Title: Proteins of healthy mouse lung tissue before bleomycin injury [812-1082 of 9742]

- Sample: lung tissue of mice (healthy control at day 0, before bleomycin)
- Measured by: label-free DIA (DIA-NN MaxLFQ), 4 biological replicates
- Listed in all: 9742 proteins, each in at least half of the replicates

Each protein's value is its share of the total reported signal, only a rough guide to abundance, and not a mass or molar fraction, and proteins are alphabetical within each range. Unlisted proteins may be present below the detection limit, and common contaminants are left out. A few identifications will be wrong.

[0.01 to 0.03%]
Abcd3 (ATP-binding cassette sub-family D member 3) [P55096]; Acads (Short-chain specific acyl-CoA dehydrogenase, mitochondrial) [Q07417]; Acadvl (Very long-chain specific acyl-CoA dehydrogenase, mitochondrial) [P50544]; Acot13 (Acyl-coenzyme A thioesterase 13) [Q9CQR4]; Acsl5 (Long-chain-fatty-acid--CoA ligase 5) [Q8JZR0]; Acss1 (Acetyl-coenzyme A synthetase 2-like, mitochondrial) [Q99NB1]; Adam10 (Disintegrin and metalloproteinase domain-containing protein 10) [O35598]; Add1 (Alpha-adducin) [Q9QYC0]; Add3 (Gamma-adducin) [Q9QYB5]; Adk (Adenosine kinase) [P55264]; Afdn (Afadin) [Q9QZQ1]; Afg2a (ATPase family gene 2 protein homolog A) [Q3UMC0]; Agfg1 (Arf-GAP domain and FG repeat-containing protein 1) [Q8K2K6]; Agrn (Agrin) [A2ASQ1]; Ahcyl2 (Putative adenosylhomocysteinase 3) [Q68FL4]; Ahsa1 (Activator of 90 kDa heat shock protein ATPase homolog 1) [Q8BK64]; Aifm1 (Apoptosis-inducing factor 1, mitochondrial) [Q9Z0X1]; Aip (AH receptor-interacting protein) [O08915]; Ak1 (Adenylate kinase isoenzyme 1) [Q9R0Y5]; Aldh1l1 (Cytosolic 10-formyltetrahydrofolate dehydrogenase) [Q8R0Y6]; Anp32b (Acidic leucine-rich nuclear phosphoprotein 32 family member B) [Q9EST5]; Anxa7 (Annexin A7) [Q07076]; Ap1m1 (AP-1 complex subunit mu-1) [P35585]; Ap1m2 (AP-1 complex subunit mu-2) [Q9WVP1].
Apeh (Acylamino-acid-releasing enzyme) [Q8R146]; Api5 (Apoptosis inhibitor 5) [O35841]; Arhgdib (Rho GDP-dissociation inhibitor 2) [Q61599]; Arhgef7 (Rho guanine nucleotide exchange factor 7) [Q9ES28]; Arl6ip5 (PRA1 family protein 3) [Q8R5J9]; Atl3 (Atlastin-3) [Q91YH5]; Atp5f1e (ATP synthase F(1) complex subunit epsilon, mitochondrial) [P56382]; Bles03 (UPF0696 protein C11orf68 homolog) [Q8VD62]; Blvra (Biliverdin reductase A) [Q9CY64]; Bpnt1 (3'(2'),5'-bisphosphate nucleotidase 1) [Q9Z0S1]; Btf3l4 (Transcription factor BTF3 homolog 4) [Q9CQH7]; C5 (Complement C5) [P06684]; C9 (Complement component C9) [P06683]; Cavin3 (Caveolae-associated protein 3) [Q91VJ2]; Cbr3 (Carbonyl reductase [NADPH] 3) [Q8K354]; Cbx1 (Chromobox protein homolog 1) [P83917]; Cdc42ep1 (Cdc42 effector protein 1) [Q91W92]; Cfd (Complement factor D) [P03953]; Cfl2 (Cofilin-2) [P45591]; Ckap4 (Cytoskeleton-associated protein 4) [Q8BMK4]; Cmpk2 (UMP-CMP kinase 2, mitochondrial) [Q3U5Q7]; Col14a1 (Collagen alpha-1(XIV) chain) [Q80X19]; Col18a1 (Collagen alpha-1(XVIII) chain) [P39061]; Coro1c (Coronin-1C) [Q9WUM4].
Cpne1 (Copine-1) [Q8C166]; Cpt1a (Carnitine O-palmitoyltransferase 1, liver isoform) [P97742]; Crk (Adapter molecule crk) [Q64010]; Crocc (Rootletin) [Q8CJ40]; Csnk2b (Casein kinase II subunit beta) [P67871]; Ctsz (Cathepsin Z) [Q9WUU7]; Cyrib (CYFIP-related Rac1 interactor B) [Q921M7]; Dag1 (Dystroglycan 1) [Q62165]; Ddx3x (ATP-dependent RNA helicase DDX3X) [Q62167]; Dek (Protein DEK) [Q7TNV0]; Dguok (Deoxyguanosine kinase, mitochondrial) [Q9QX60]; Dhx15 (ATP-dependent RNA helicase DHX15) [O35286]; Dlg1 (Disks large homolog 1) [Q811D0]; Dnaja2 (DnaJ homolog subfamily A member 2) [Q9QYJ0]; Dnajc3 (DnaJ homolog subfamily C member 3) [Q91YW3]; Dpp4 (Dipeptidyl peptidase 4) [P28843]; Ebp (3-beta-hydroxysteroid-Delta(8),Delta(7)-isomerase) [P70245]; Ece1 (Endothelin-converting enzyme 1) [Q4PZA2]; Eif2s3x (Eukaryotic translation initiation factor 2 subunit 3, X-linked) [Q9Z0N1]; Eif3b (Eukaryotic translation initiation factor 3 subunit B) [Q8JZQ9]; Eif3d (Eukaryotic translation initiation factor 3 subunit D) [O70194]; Eif3k (Eukaryotic translation initiation factor 3 subunit K) [Q9DBZ5]; Epb42 (Protein 4.2) [P49222]; Eprs1 (Bifunctional glutamate/proline--tRNA ligase) [Q8CGC7].
Eps8l2 (Epidermal growth factor receptor kinase substrate 8-like protein 2) [Q99K30]; Erp44 (Endoplasmic reticulum resident protein 44) [Q9D1Q6]; F13a1 (Coagulation factor XIII A chain) [Q8BH61]; F2 (Prothrombin) [P19221]; Fat1 (FAT atypical cadherin 1) [A0A087WRT4]; Fhod1 (FH1/FH2 domain-containing protein 1) [Q6P9Q4]; Fkbp4 (Peptidyl-prolyl cis-trans isomerase FKBP4) [P30416]; Fubp1 (Far upstream element-binding protein 1) [Q91WJ8]; G6pdx (Glucose-6-phosphate 1-dehydrogenase X) [Q00612]; Gbp7 (Guanylate-binding protein 7) [Q91Z40]; Gclc (Glutamate--cysteine ligase catalytic subunit) [P97494]; Gclm (Glutamate--cysteine ligase regulatory subunit) [O09172]; Gimap4 (GTPase IMAP family member 4) [Q99JY3]; Glod4 (Glyoxalase domain-containing protein 4) [Q9CPV4]; Gm2a (Ganglioside GM2 activator) [Q60648]; Gmppb (Mannose-1-phosphate guanylyltransferase catalytic subunit beta) [Q8BTZ7]; Gnai3 (Guanine nucleotide-binding protein G(i) subunit alpha-3) [Q9DC51]; Gnb4 (Guanine nucleotide-binding protein subunit beta-4) [P29387]; Gpd2 (Glycerol-3-phosphate dehydrogenase, mitochondrial) [Q64521]; H6pd (GDH/6PGL endoplasmic bifunctional protein) [Q8CFX1]; Hcfc1 (Host cell factor 1) [Q61191]; Hdgfl3 (Hepatoma-derived growth factor-related protein 3) [Q9JMG7]; Hdlbp (Vigilin) [Q8VDJ3]; Hibadh (3-hydroxyisobutyrate dehydrogenase, mitochondrial) [Q99L13].
Hm13 (Signal peptide peptidase) [Q9D8V0]; Hmga1 (High mobility group protein HMG-I/HMG-Y) [P17095]; Hmgn2 (Non-histone chromosomal protein HMG-17) [P09602]; Hmgn5 (High mobility group nucleosome-binding domain-containing protein 5) [Q9JL35]; Hnrnpf (Heterogeneous nuclear ribonucleoprotein F) [Q9Z2X1]; Hnrnph1 (Heterogeneous nuclear ribonucleoprotein H) [O35737]; Hnrnpr (RRM domain-containing protein) [Q3U8W9]; Hpcal1 (Hippocalcin-like protein 1) [P62748]; Hprt1 (Hypoxanthine-guanine phosphoribosyltransferase) [P00493]; Hsf1 (Heat shock factor protein 1) [P38532]; Hspa4l (Heat shock 70 kDa protein 4L) [P48722]; Iars2 (Isoleucine--tRNA ligase, mitochondrial) [Q8BIJ6]; Ighm (Immunoglobulin heavy constant mu) [P01872]; Ilf3 (Interleukin enhancer-binding factor 3) [Q9Z1X4]; Immt (MICOS complex subunit Mic60) [Q8CAQ8]; Isoc1 (Isochorismatase domain-containing protein 1) [Q91V64]; Isyna1 (Inositol-3-phosphate synthase 1) [Q9JHU9]; Kars1 (Lysine--tRNA ligase) [Q99MN1]; Kif5b (Kinesin-1 heavy chain) [Q61768]; Kng2 (Kininogen 2) [Q6S9I0]; Lama3 (Laminin subunit alpha-3) [Q61789]; Ldb3 (LIM domain-binding protein 3) [Q9JKS4]; Lgals3 (Galectin-3) [P16110]; Lima1 (LIM domain and actin-binding protein 1) [Q9ERG0].
Lin7c (Protein lin-7 homolog C) [O88952]; Lpcat1 (Lysophosphatidylcholine acyltransferase 1) [Q3TFD2]; Lsp1 (Lymphocyte-specific protein 1) [P19973]; Ltbp4 (Latent-transforming growth factor beta-binding protein 4) [Q8K4G1]; Map1s (Microtubule-associated protein 1S) [Q8C052]; Mapk1 (Mitogen-activated protein kinase 1) [P63085]; Mat2a (S-adenosylmethionine synthase isoform type-2) [Q3THS6]; Mecp2 (Methyl-CpG-binding protein 2) [Q9Z2D6]; Mme (Neprilysin) [Q61391]; Mprip (Myosin phosphatase Rho-interacting protein) [P97434]; Mtch1 (Mitochondrial carrier homolog 1) [Q791T5]; Mtpn (Myotrophin) [P62774]; Mxra7 (Matrix-remodeling-associated protein 7) [Q9CZH7]; Myadm (Myeloid-associated differentiation marker) [O35682]; Naga (Alpha-N-acetylgalactosaminidase) [Q9QWR8]; Nckap1 (Nck-associated protein 1) [P28660]; Ndufa10 (NADH dehydrogenase [ubiquinone] 1 alpha subcomplex subunit 10, mitochondrial) [Q99LC3]; Ndufb11 (NADH dehydrogenase [ubiquinone] 1 beta subcomplex subunit 11, mitochondrial) [O09111]; Ndufs2 (NADH dehydrogenase [ubiquinone] iron-sulfur protein 2, mitochondrial) [Q91WD5]; Ndufs4 (NADH dehydrogenase [ubiquinone] iron-sulfur protein 4, mitochondrial) [Q9CXZ1]; Ndufs6 (NADH dehydrogenase [ubiquinone] iron-sulfur protein 6, mitochondrial) [P52503]; Ndufs8 (NADH dehydrogenase [ubiquinone] iron-sulfur protein 8, mitochondrial) [Q8K3J1]; Nedd8 (Ubiquitin-like protein NEDD8) [P29595]; Nmt1 (Glycylpeptide N-tetradecanoyltransferase 1) [O70310].
Nptn (Neuroplastin) [P97300]; Nrp1 (Neuropilin-1) [P97333]; Nsf (Vesicle-fusing ATPase) [P46460]; Nup205 (Nucleoporin 205) [B9EJ54]; Pa2g4 (Proliferation-associated protein 2G4) [P50580]; Pacs1 (Phosphofurin acidic cluster sorting protein 1) [Q8K212]; Pak2 (Serine/threonine-protein kinase PAK 2) [Q8CIN4]; Palld (Palladin) [Q9ET54]; Pccb (Propionyl-CoA carboxylase beta chain, mitochondrial) [Q99MN9]; Pdlim1 (PDZ and LIM domain protein 1) [O70400]; Pdpn (Podoplanin) [Q62011]; Pds5b (Sister chromatid cohesion protein PDS5 homolog B) [Q4VA53]; Pdzd2 (PDZ domain containing 2) [E9Q1M1]; Pgam2 (Phosphoglycerate mutase 2) [O70250]; Pgm2 (Phosphopentomutase) [Q7TSV4]; Phb1 (Prohibitin 1) [P67778]; Picalm (Phosphatidylinositol-binding clathrin assembly protein) [Q7M6Y3]; Pir (Pirin) [Q9D711]; Plpp3 (Phospholipid phosphatase 3) [Q99JY8]; Plxdc2 (Plexin domain-containing protein 2) [Q9DC11]; Pon3 (Serum paraoxonase/lactonase 3) [Q62087]; Postn (Periostin) [Q62009]; Ppbp (Chemokine subfamily B Cys-X-Cys) [Q9EQI5]; Ppid (Peptidyl-prolyl cis-trans isomerase D) [Q9CR16].
Ppm1f (Protein phosphatase 1F) [Q8CGA0]; Ppp1cb (Serine/threonine-protein phosphatase PP1-beta catalytic subunit) [P62141]; Ppp1r12a (Protein phosphatase 1 regulatory subunit 12A) [Q9DBR7]; Ppp1r7 (Protein phosphatase 1 regulatory subunit 7) [Q3UM45]; Ppp2cb (Serine/threonine-protein phosphatase 2A catalytic subunit beta isoform) [P62715]; Ppp3ca (Protein phosphatase 3 catalytic subunit alpha) [P63328]; Prdx3 (Thioredoxin-dependent peroxide reductase, mitochondrial) [P20108]; Prps2 (Ribose-phosphate pyrophosphokinase 2) [Q9CS42]; Psma2 (Proteasome subunit alpha type-2) [P49722]; Psmb7 (Proteasome subunit beta type-7) [P70195]; Psmb8 (Proteasome subunit beta type-8) [P28063]; Psmb9 (Proteasome subunit beta type-9) [O35522]; Psmc1 (26S proteasome regulatory subunit 4) [P62192]; Psmc3 (26S proteasome regulatory subunit 6A) [O88685]; Psmc4 (26S proteasome regulatory subunit 6B) [P54775]; Psmc5 (26S proteasome regulatory subunit 8) [P62196]; Psmd1 (26S proteasome non-ATPase regulatory subunit 1) [Q3TXS7]; Psmd13 (26S proteasome non-ATPase regulatory subunit 13) [Q9WVJ2]; Psmd14 (26S proteasome non-ATPase regulatory subunit 14) [O35593]; Psmd8 (26S proteasome non-ATPase regulatory subunit 8) [Q9CX56]; Psme1 (Proteasome activator complex subunit 1) [P97371]; Psme2 (Proteasome activator complex subunit 2) [P97372]; Ptbp1 (Polypyrimidine tract-binding protein 1) [P17225]; Ptgs1 (Prostaglandin G/H synthase 1) [P22437].
Ptk7 (Inactive tyrosine-protein kinase 7) [Q8BKG3]; Pygb (Glycogen phosphorylase, brain form) [Q8CI94]; Qdpr (Dihydropteridine reductase) [Q8BVI4]; Rab14 (Ras-related protein Rab-14) [Q91V41]; Rab1a (Ras-related protein Rab-1A) [P62821]; Rab21 (Ras-related protein Rab-21) [P35282]; Rab6a (Ras-related protein Rab-6A) [P35279]; Rab8b (Ras-related protein Rab-8B) [P61028]; Rad23a (UV excision repair protein RAD23 homolog A) [P54726]; Rad23b (UV excision repair protein RAD23 homolog B) [P54728]; Rai14 (Ankycorbin) [Q9EP71]; Ralb (Ras-related protein Ral-B) [Q9JIW9]; Raly (RNA-binding protein Raly) [Q64012]; Rap1a (Ras-related protein Rap-1A) [P62835]; Rap2a (Ras-related protein Rap-2a) [Q80ZJ1]; Rasip1 (Ras-interacting protein 1) [Q3U0S6]; Rbm14 (RNA-binding protein 14) [Q8C2Q3]; Rnps1 (RNA-binding protein with serine-rich domain 1) [Q99M28]; Rpl18 (Large ribosomal subunit protein eL18) [P35980]; Rpl34 (Large ribosomal subunit protein eL34) [Q9D1R9]; Rpl37a (Large ribosomal subunit protein eL43) [P61514]; Rps18 (Small ribosomal subunit protein uS13) [P62270]; Rps19 (Small ribosomal subunit protein eS19) [Q9CZX8]; Rps20 (Small ribosomal subunit protein uS10) [P60867].
Rrbp1 (Ribosome-binding protein 1) [Q99PL5]; S100a10 (Protein S100-A10) [P08207]; Sars1 (Serine--tRNA ligase, cytoplasmic) [P26638]; Sart3 (Spliceosome associated factor 3, U4/U6 recycling protein) [Q9JLI8]; Scn7a (Sodium channel protein type 7 subunit alpha) [B1AYL1]; Sdhb (Succinate dehydrogenase [ubiquinone] iron-sulfur subunit, mitochondrial) [Q9CQA3]; Sec61a1 (Protein transport protein Sec61 subunit alpha isoform 1) [P61620]; Serpinb1a (Leukocyte elastase inhibitor A) [Q9D154]; Serpinf2 (Alpha-2-antiplasmin) [Q61247]; Sf3b1 (Splicing factor 3B subunit 1) [Q99NB9]; Sf3b2 (Splicing factor 3B subunit 2) [Q3UJB0]; Sftpd (Pulmonary surfactant-associated protein D) [P50404]; Sgcb (Beta-sarcoglycan) [P82349]; Sgcd (Delta-sarcoglycan) [P82347]; Skt (Sickle tail protein) [A2AQ25]; Slc12a2 (Solute carrier family 12 member 2) [P55012]; Slc25a1 (Tricarboxylate transport protein, mitochondrial) [Q8JZU2]; Slc25a12 (Electrogenic aspartate/glutamate antiporter SLC25A12, mitochondrial) [Q8BH59]; Snx12 (Sorting nexin-12) [O70493]; Snx2 (Sorting nexin-2) [Q9CWK8]; Snx6 (Sorting nexin-6) [Q6P8X1]; Sort1 (Sortilin) [Q6PHU5]; Sptb (Spectrin beta chain, erythrocytic) [P15508]; Ssb (Lupus La protein homolog) [P32067].
Ssr1 (Translocon-associated protein subunit alpha) [Q9CY50]; Stat1 (Signal transducer and activator of transcription 1) [P42225]; Suclg2 (Succinate--CoA ligase [GDP-forming] subunit beta, mitochondrial) [Q9Z2I8]; Sugt1 (Protein SGT1 homolog) [Q9CX34]; Svil (Supervillin) [Q8K4L3]; Syne2 (Nesprin-2) [Q6ZWQ0]; Syngr2 (Synaptogyrin-2) [O55101]; Tardbp (TAR DNA-binding protein 43) [Q921F2]; Tbcb (Tubulin-folding cofactor B) [Q9D1E6]; Tmed9 (Transmembrane emp24 domain-containing protein 9) [Q99KF1]; Tmod1 (Tropomodulin-1) [P49813]; Tmsb10 (Thymosin beta-10) [Q6ZWY8]; Tmx1 (Thioredoxin-related transmembrane protein 1) [Q8VBT0]; Tnks1bp1 (182 kDa tankyrase-1-binding protein) [P58871]; Tnni3 (Troponin I, cardiac muscle) [P48787]; Tnnt2 (Troponin T, cardiac muscle) [P50752]; Tns2 (Tensin-2) [Q8CGB6]; Tpm3 (Tpm3 protein) [Q58E70]; Trap1 (Heat shock protein 75 kDa, mitochondrial) [Q9CQN1]; Twf1 (Twinfilin-1) [Q91YR1]; Uap1l1 (UDP-N-acetylhexosamine pyrophosphorylase-like protein 1) [Q3TW96]; Ube2d3 (Ubiquitin-conjugating enzyme E2 D3) [P61079]; Ube2k (Ubiquitin-conjugating enzyme E2 K) [P61087]; Ube2l3 (Ubiquitin-conjugating enzyme E2 L3) [P68037].
Uggt1 (UDP-glucose:glycoprotein glucosyltransferase 1) [Q6P5E4]; Usp6nl (USP6 N-terminal-like protein) [Q80XC3]; Utrn (Utrophin) [E9Q6R7]; Vapa (Vesicle-associated membrane protein-associated protein A) [Q9WV55]; Vasp (Vasodilator-stimulated phosphoprotein) [P70460]; Wasf2 (Actin-binding protein WASF2) [Q8BH43]; Zmpste24 (CAAX prenyl protease 1 homolog) [Q80W54].